**Idh3g, Isocitrate dehydrogenase, Cricetulus griseus**

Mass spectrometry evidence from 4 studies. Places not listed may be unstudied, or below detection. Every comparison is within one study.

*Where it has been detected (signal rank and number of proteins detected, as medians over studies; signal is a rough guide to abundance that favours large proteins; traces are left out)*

- CHO-K1GS cells [no. 720 of 4700 (1 study)]
- CHO-K1 cells [no. 1400 of 4400 (3 studies, 760 to 2600)]
- CHO cells [no. 780 of 1200 (1 study)]